# Oryctolagus cuniculus RAB5A, RAB5A, member RAS oncogene family

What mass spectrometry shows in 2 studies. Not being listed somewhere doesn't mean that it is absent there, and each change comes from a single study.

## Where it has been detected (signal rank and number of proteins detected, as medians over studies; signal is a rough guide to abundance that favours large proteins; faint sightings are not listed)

• heart left ventricle — no. 2300 of 4300 (1 study)

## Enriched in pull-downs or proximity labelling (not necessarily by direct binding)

• Atp5 presequence-DHFR pull-down vs DHFR alone, in anti-DHFR immunoprecipitates from rabbit reticulocyte lysate containing in vitro synthesized DHFR: quantified only in Atp5-DHFR (n=3)
• Su9 presequence-DHFR pull-down vs DHFR alone, in anti-DHFR immunoprecipitates from rabbit reticulocyte lysate containing in vitro synthesized DHFR: quantified only in Su9-DHFR (n=3)